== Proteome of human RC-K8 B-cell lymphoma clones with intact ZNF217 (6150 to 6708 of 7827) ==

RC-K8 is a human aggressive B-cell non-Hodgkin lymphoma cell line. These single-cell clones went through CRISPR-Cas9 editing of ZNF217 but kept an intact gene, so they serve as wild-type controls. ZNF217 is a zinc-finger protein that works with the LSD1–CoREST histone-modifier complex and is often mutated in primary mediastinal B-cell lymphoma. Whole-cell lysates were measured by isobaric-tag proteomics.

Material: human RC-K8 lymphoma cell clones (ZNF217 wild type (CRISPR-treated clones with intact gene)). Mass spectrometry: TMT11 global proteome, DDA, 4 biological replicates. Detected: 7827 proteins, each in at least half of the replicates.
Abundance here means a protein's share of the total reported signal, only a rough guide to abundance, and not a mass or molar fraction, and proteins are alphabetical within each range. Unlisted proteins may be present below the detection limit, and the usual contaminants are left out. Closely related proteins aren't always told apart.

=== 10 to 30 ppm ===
AASDH [Q4L235]; ABCA7 [Q8IZY2]; ABHD17B [Q5VST6]; ABHD5 [Q8WTS1]; ACBD4 [Q8NC06]; ACTB [P60709]; ACTBL2 [Q562R1]; ADAM15 [Q13444].
ADAT3 [Q96EY9]; AFG1L [Q8WV93]; AGAP3 [Q96P47]; AGGF1 [Q8N302]; AKIP1 [Q9NQ31]; AMMECR1L [Q6DCA0]; ANGEL1 [Q9UNK9]; ANK2 [Q01484].
ANKLE1 [Q8NAG6]; ANKRD46 [Q86W74]; AP1S2 [H7BZG6]; ARF4 [P18085]; ARL15 [Q9NXU5]; ARL2BP [Q9Y2Y0]; ARMC5 [Q96C12]; ASB8 [Q9H765].
ASNSD1 [Q9NWL6]; ATF3 [P18847]; ATP5F1E/ATP5F1EP2 [P56381]; ATP5ME [P56385]; ATRN [O75882]; ATXN7L3 [Q14CW9]; ATXN7L3B [Q96GX2]; BAK1 [Q16611].
BBC3 [Q9BXH1]; BBS4 [Q96RK4]; BCL2A1 [Q16548]; BLTP1 [Q2LD37]; BMF [Q96LC9]; BOD1 [Q96IK1]; BORCS8 [Q96FH0]; BRI3BP [Q8WY22].
BTBD9 [Q96Q07]; BTG1 [P62324]; C16orf87 [Q6PH81]; C18orf32 [Q8TCD1]; C2orf69 [Q8N8R5]; C6orf89 [Q6UWU4]; C7orf25 [Q9BPX7]; C8orf82 [Q6P1X6].
C9orf40 [Q8IXQ3]; C9orf72 [Q96LT7]; C9orf85 [Q96MD7]; CAMKK2 [Q96RR4]; CASK [O14936]; CBFA2T2 [O43439]; CBX7 [O95931]; CCDC127 [Q96BQ5].
CCDC14 [Q49A88]; CCDC167 [Q9P0B6]; CCDC71 [Q8IV32]; CCDC85B [Q15834]; CCL17 [Q92583]; CCNC [P24863]; CCNL2 [Q96S94]; CCNYL1 [Q8N7R7].
CCSAP [Q6IQ19]; CD151 [P48509]; CD53 [P19397]; CDCA3 [Q99618]; CDIN1 [Q9Y2V0]; CDK19 [Q9BWU1]; CDK2AP1/CDK2AP2 [O14519]; CDKN2C [P42773].
CDS2 [O95674]; CEBPB [P17676]; CENPM [Q9NSP4]; CENPU [Q71F23]; CEP57L1 [Q8IYX8]; CEP63 [Q96MT8]; CEP68 [Q76N32]; CEP72 [Q9P209].
CERS4 [Q9HA82]; CFAP410 [O43822]; CFAP418 [Q96NL8]; CFL2 [Q9Y281]; CHMP4C [Q96CF2]; CHRAC1 [Q9NRG0]; CHST14 [Q8NCH0]; CISD3 [P0C7P0].
CKMT1A [P12532]; CLK2 [P49760]; CNKSR2 [Q8WXI2]; CNOT6L [Q96LI5]; CNST [Q6PJW8]; CNTLN [Q9NXG0]; COL9A3 [Q14050]; COMMD7 [Q86VX2].
COPRS [H9KV77]; COX10 [Q12887]; COX18 [Q8N8Q8]; COX7C [P15954]; CREB1 [P16220]; CTDSP1 [Q9GZU7]; CTSH [P09668]; CUL7 [Q14999].
CYB5R1 [Q9UHQ9]; CYBC1 [Q9BQA9]; DCAF4 [Q8WV16]; DEAF1 [O75398]; DENND11 [A4D1U4]; DGKQ [P52824]; DHCR7 [Q9UBM7]; DMXL2 [Q8TDJ6].
DNAJC25 [Q9H1X3]; DPH6 [Q7L8W6]; DYNLT3 [P51808]; E2F1 [Q01094]; E4F1 [Q66K89]; EBAG9 [O00559]; EDEM3 [Q9BZQ6]; EIF1B [O60739].
EIF2AK3 [Q9NZJ5]; ELK1 [P19419]; ELK4 [P28324]; ENGASE [Q8NFI3]; ENTR1 [Q96C92]; EPDR1 [Q9UM22]; ERCC8 [Q13216]; ERF [P50548].
ERN1 [O75460]; ESPL1 [Q14674]; ETV3 [P41162]; F8 [P00451]; FABP6 [P51161]; FAHD2B [Q6P2I3]; FAM117A [Q9C073]; FAM120C [Q9NX05].
FAM171B [Q6P995]; FAM185A [Q8N0U4]; FAM50B [Q9Y247]; FAM8A1 [Q9UBU6]; FAM98C [Q17RN3]; FAN1 [Q9Y2M0]; FBXL12 [Q9NXK8]; FBXL15 [Q9H469].
FBXL20 [Q96IG2]; FBXL8 [Q96CD0]; FBXO41 [Q8TF61]; FBXW5 [Q969U6]; FEM1B [Q9UK73]; FHOD3 [Q2V2M9]; FMNL3 [Q8IVF7]; FNBP1L [Q5T0N5].
FNDC3B [Q53EP0]; FRRS1 [Q6ZNA5]; FSTL3 [O95633]; FUNDC2 [Q9BWH2]; FYN [P06241]; GABPB2 [Q8TAK5]; GALNT4 [Q8N4A0]; GAS7 [O60861].
GCNT3 [O95395]; GEMIN6 [Q8WXD5]; GGACT [Q9BVM4]; GLCCI1 [Q86VQ1]; GLIPR1 [P48060]; GNA11/GNA14/GNAQ [P29992]; GNG10/DNAJC25 [P50151]; GNG7 [O60262].
GORAB [Q5T7V8]; GORASP1 [Q9BQQ3]; GPR107 [Q5VW38]; GTF2A1 [P52655]; GTF2A2 [P52657]; GZF1 [Q9H116]; H2AC21 [Q8IUE6]; H2AC6 [Q93077].
H7C0S8 (Argininosuccinate lyase); HABP2 [Q14520]; HACD2 [Q6Y1H2]; HACD4 [Q5VWC8]; HEG1 [Q9ULI3]; HERC3 [Q15034]; HIGD2A [Q9BW72]; HMBOX1 [Q6NT76].
HOXD4 [P09016]; HPS3 [Q969F9]; HPS4 [Q9NQG7]; HS1BP3 [Q53T59]; HSF2 [Q03933]; ICA1L [Q8NDH6]; IDO1 [P14902]; IFRD1 [O00458].
IFT20 [Q8IY31]; IFT88 [Q13099]; IMMP1L [Q96LU5]; ING4 [Q9UNL4]; INO80C [Q6PI98]; INTS6L [Q5JSJ4]; ITGAL [P20701]; ITGB3BP [Q13352].
ITGB4 [P16144]; ITM2B [Q9Y287]; ITPKC [Q96DU7]; JMJD4 [Q9H9V9]; JRK [O75564]; JSRP1 [Q96MG2]; JUN [P05412]; KAT2B [Q92831].
KBTBD2 [Q8IY47]; KBTBD4 [Q9NVX7]; KBTBD7 [Q8WVZ9]; KBTBD8 [Q8NFY9]; KCTD18 [Q6PI47]; KCTD20 [Q7Z5Y7]; KDM8 [Q8N371]; KIAA0319L [Q8IZA0].
KIAA0753 [Q2KHM9]; KIAA1755 [Q5JYT7]; KIF18A [Q8NI77]; KLHL12 [Q53G59]; KLHL8 [Q9P2G9]; KLHL9 [Q9P2J3]; KSR1 [Q8IVT5]; L3MBTL3 [Q96JM7].
LAIR1 [Q6GTX8]; LAMC1 [P11047]; LAMTOR2 [Q9Y2Q5]; LAMTOR4 [Q0VGL1]; LEF1 [Q9UJU2]; LENG9 [Q96B70]; LIME1 [Q9H400]; LMBRD1 [Q9NUN5].
LRRC20 [Q8TCA0]; LSM1 [O15116]; LSM3 [P62310]; LSM5 [Q9Y4Y9]; LYST [Q99698]; MAF1 [Q9H063]; MAML1 [Q92585]; MAN2A1 [Q16706].
MAN2A2 [P49641]; MANBA [O00462]; MAP3K2 [Q9Y2U5]; MAPK7 [Q13164]; MAPKAPK2 [P49137]; MAPKAPK5 [Q8IW41]; MCF2L [O15068]; MCM10 [Q7L590].
MCPH1 [Q8NEM0]; MDM2 [Q00987]; MEF2A [Q02078]; METAP1D [Q6UB28]; METTL18 [O95568]; MFAP3 [P55082]; MFSD10 [Q14728]; MFSD14B [Q5SR56].
MICU2 [Q8IYU8]; MIEF1 [Q9NQG6]; MIER3 [Q7Z3K6]; MKRN1 [Q9UHC7]; MLH3 [Q9UHC1]; MOSPD1 [Q9UJG1]; MPV17 [P39210]; MRPL10 [Q7Z7H8].
MRPL27 [Q9P0M9]; MRPL34 [Q9BQ48]; MRPS14 [O60783]; MRPS28 [Q9Y2Q9]; MTBP [Q96DY7]; MTG2 [Q9H4K7]; MYNN [Q9NPC7]; MYO10 [Q9HD67].
MYO19 [Q96H55]; MYT1 [Q01538]; MZT2A [Q6P582]; N4BP3 [O15049]; NAA20 [P61599]; NAGPA [Q9UK23]; NAT1 [P18440]; NAT9 [Q9BTE0].
NBDY [A0A0U1RRE5]; NBR1 [Q14596]; NCALD [P61601]; NDUFA11 [Q86Y39]; NDUFB1 [O75438]; NDUFB7 [P17568]; NEU3 [Q9UQ49]; NHLRC3 [Q5JS37].
NIN [Q8N4C6]; NPRL3 [Q12980]; NR4A3/NR4A2 [Q92570]; NSMAF [Q92636]; NT5DC3 [Q86UY8]; NUDT16 [Q96DE0]; NUDT16L1 [Q9BRJ7]; NUDT22 [Q9BRQ3].
OGFOD2 [Q6N063]; OGFRL1 [Q5TC84]; OSBPL10 [Q9BXB5]; OSCP1 [Q8WVF1]; PABIR1 [Q96E09]; PACC1 [Q9H813]; PAGR1 [Q9BTK6]; PAIP2B [Q9ULR5].
PALB2 [Q86YC2]; PALD1 [Q9ULE6]; PARL [Q9H300]; PBX2 [P40425]; PCBP4 [P57723]; PCNX1 [Q96RV3]; PDE6D [O43924]; PDSS1 [Q5T2R2].
PDZD11 [Q5EBL8]; PECR [Q9BY49]; PEX12 [O00623]; PFKFB4 [Q16877]; PHC1 [P78364]; PHYKPL [Q8IUZ5]; PIP5K1C [O60331]; PKD2 [Q13563].
PLA2G12A [Q9BZM1]; PLAGL2 [Q9UPG8]; PLBD2 [Q8NHP8]; PLEKHG2 [Q9H7P9]; PLEKHM1 [Q9Y4G2]; PLPP3 [O14495]; PLS3 [P13797]; PLSCR1 [O15162].
PMS2CL [Q68D20]; PNKD [Q8N490]; POGK [Q9P215]; POLD4 [Q9HCU8]; POLG [P54098]; POLR2F [P61218]; POLR2K [P53803]; POM121 [Q96HA1].
POU2F2 [P09086]; POU3F1 [Q03052]; PPP1R14B [Q96C90]; PRDM15 [P57071]; PRDM9 [Q9NQV7]; PRKCA [P17252]; PRMT6 [Q96LA8]; PRMT7 [Q9NVM4].
PRNP [P04156]; PRPF18 [Q99633]; PRR14 [Q9BWN1]; PRRT3 [Q5FWE3]; PSEN2 [P49810]; PSMC3IP [Q9P2W1]; PTEN [P60484]; PTOV1 [Q86YD1].
PUSL1 [Q8N0Z8]; R3HCC1 [Q9Y3T6]; RAB12 [Q6IQ22]; RAB23 [Q9ULC3]; RAB28 [P51157]; RAB30 [Q15771]; RABAC1 [Q9UI14]; RAD1 [O60671].
RAD52 [P43351]; RAD54L [Q92698]; RARA [P10276]; RBM47 [A0AV96]; RBM48 [Q5RL73]; RBMX2 [Q9Y388]; RC3H2 [Q9HBD1]; RCAN3 [Q9UKA8].
RCBTB2 [O95199]; RECK [O95980]; REEP3 [Q6NUK4]; REEP4 [Q9H6H4]; REST [Q13127]; RETREG2 [Q8NC44]; RHBDD1 [Q8TEB9]; RHBDF2 [Q6PJF5].
RHOH [Q15669]; RIGI [O95786]; RIMKLB [Q9ULI2]; RMI2 [Q96E14]; RNF135 [Q8IUD6]; RNF138 [Q8WVD3]; RNF139 [Q8WU17]; RNF149 [Q8NC42].
RNF167 [Q9H6Y7]; RNF5 [Q99942]; RPP21 [Q9H633]; RPS6KC1 [F5H7T0]; RSPRY1 [Q96DX4]; RTL10 [Q7L3V2]; RTN1 [Q16799]; RUBCN [Q92622].
SAC3D1 [A6NKF1]; SAP30L [Q9HAJ7]; SAV1 [Q9H4B6]; SBNO2 [Q9Y2G9]; SCAP [Q12770]; SCLT1 [Q96NL6]; SCMH1 [Q96GD3]; SDHD [O14521].
SEC14L1 [Q92503]; SEC61B [P60468]; SERINC1 [Q9NRX5]; SERPINI1 [Q99574]; SESN2 [P58004]; SGPP1 [Q9BX95]; SH2B1 [Q9NRF2]; SH3BGRL2 [Q9UJC5].
SHARPIN [Q9H0F6]; SIPA1L3 [O60292]; SKA2 [Q8WVK7]; SLC17A5 [Q9NRA2]; SLC19A1 [P41440]; SLC20A2 [Q08357]; SLC25A28 [Q96A46]; SLC25A32 [Q9H2D1].
SLC25A46 [Q96AG3]; SLC2A6 [Q9UGQ3]; SLC35A4 [L0R6Q1]; SLC39A11 [Q8N1S5]; SLC39A8 [Q9C0K1]; SLC5A3 [P53794]; SLC9A8 [Q9Y2E8]; SLFN13 [Q68D06].
SMAD5 [Q99717]; SMIM8 [Q96KF7]; SNAPC1 [Q16533]; SNAPC2 [Q13487]; SNRNP35 [Q16560]; SNX18 [Q96RF0]; SNX20 [Q7Z614]; SPHK2 [Q9NRA0].
SPTBN5 [Q9NRC6]; SS18L1 [O75177]; SSX2IP [Q9Y2D8]; ST3GAL1 [Q11201]; ST3GAL5 [A0A1W2PR24]; ST8SIA4 [Q92187]; STK11 [Q15831]; STN1 [Q9H668].
STOM [P27105]; STX2 [P32856]; SVBP [Q8N300]; SVIL [O95425]; SVIP [Q8NHG7]; TAF1B [Q53T94]; TARBP1 [Q13395]; TBC1D25 [Q3MII6].
TCEA2 [Q15560]; TCEANC2 [Q96MN5]; TCHP [Q9BT92]; TCTN3 [Q6NUS6]; TEDC2 [Q7L2K0]; TESK2 [Q96S53]; TET2 [Q6N021]; TEX2 [Q8IWB9].
TFDP2 [Q14188]; TGFBRAP1 [Q8WUH2]; THAP11 [Q96EK4]; TICRR [Q7Z2Z1]; TIGD2 [Q4W5G0]; TIMM10B [Q9Y5J6]; TIPIN [Q9BVW5]; TLE5 [Q08117].
TM7SF2 [O76062]; TMBIM6 [F8VR05]; TMC6 [Q7Z403]; TMED1 [Q13445]; TMEM135 [Q86UB9]; TMEM168 [Q9H0V1]; TMEM177 [Q53S58]; TMEM223 [A0PJW6].
TMEM230 [Q96A57]; TMEM237 [Q96Q45]; TMEM256 [Q8N2U0]; TMEM68 [Q96MH6]; TMEM87B [Q96K49]; TMEM94 [Q12767]; TMEM9B [Q9NQ34]; TMSB4X [P62328].
TOMM20 [Q15388]; TOMM6 [Q96B49]; TOMM7 [Q9P0U1]; TP53 [P04637]; TRAPPC14 [Q8WVR3]; TRIM3 [O75382]; TRIM65 [Q6PJ69]; TRIM68 [Q6AZZ1].
TRIOBP [Q9H2D6]; TSC22D1 [Q15714]; TSC22D2 [O75157]; TSEN2 [Q8NCE0]; TSPAN5 [P62079]; TTC17 [Q96AE7]; TTC39C [Q8N584]; TTC7B [Q86TV6].
TTN [Q8WZ42]; TTYH3 [Q9C0H2]; TUBB4A [P04350]; TUBE1 [Q9UJT0]; TUSC2 [O75896]; TWF1 [Q12792]; TYSND1 [Q2T9J0]; TYW5 [A2RUC4].
UBE2D2 [P62837]; UBE2L6 [O14933]; UBE2R2 [Q712K3]; UBXN2A [P68543]; UFM1 [P61960]; UGGT2 [Q9NYU1]; ULK1 [O75385]; UQCC4 [Q4G0I0].
UQCC6 [Q69YU5]; UQCR10 [Q9UDW1]; USP18 [Q9UMW8]; VAMP3 [Q15836]; VAMP4 [O75379]; VAMP8 [Q9BV40]; VHL [P40337]; VWA5A [O00534].
WASL [O00401]; WDR20 [Q8TBZ3]; WDR47 [O94967]; XRCC3 [O43542]; YBX2 [Q9Y2T7]; YDJC [A8MPS7]; YIPF5 [Q969M3]; YIPF6 [Q96EC8].
ZBED5 [Q49AG3]; ZBP1 [Q9H171]; ZBTB5 [O15062]; ZCCHC17 [Q9NP64]; ZFAT [Q9P243]; ZFP36L2 [P47974]; ZFYVE27 [Q5T4F4]; ZMAT5 [Q9UDW3].
ZNF14 [P17017]; ZNF142 [P52746]; ZNF160 [Q9HCG1]; ZNF236 [Q9UL36]; ZNF260 [Q3ZCT1]; ZNF263 [O14978]; ZNF267 [Q14586]; ZNF275 [Q9NSD4].
ZNF280D [Q6N043]; ZNF319 [Q9P2F9]; ZNF324 [O75467]; ZNF428 [Q96B54]; ZNF507 [Q8TCN5]; ZNF511 [Q8NB15]; ZNF524 [Q96C55]; ZNF580 [Q9UK33].
ZNF581 [Q9P0T4]; ZNF655 [Q8N720]; ZNF740 [Q8NDX6]; ZNF746 [Q6NUN9]; ZNHIT3 [Q15649]; ZSCAN2 [Q7Z7L9]; ZSWIM3 [Q96MP5].